Mus musculus Sirpb1b, Tyrosine-protein phosphatase non-receptor type substrate 1

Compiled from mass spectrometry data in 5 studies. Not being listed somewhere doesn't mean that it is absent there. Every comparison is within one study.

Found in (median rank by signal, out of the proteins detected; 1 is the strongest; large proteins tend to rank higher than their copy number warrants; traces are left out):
- blood myeloid cells  #2100 of 6000 (1 study)
- lung neutrophils  #2800 of 4200 (1 study)

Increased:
- tibial bone marrow of adult male C57BL/6JCrl mice; adenine-induced chronic kidney disease vs control diet, both vehicle-treated: 1.7x (n=5)
- neutrophils differentiated from mouse Hoxb8 cells for 4 days vs mouse Hoxb8 cell-derived progenitors, before differentiation; day 4 neutrophils vs day 0 progenitors, control cells: quantified only in d4 control (n=3)
- lung tissue of mice; bleomycin-induced fibrosis at day 28 vs healthy day 0: 2.4x (n=4)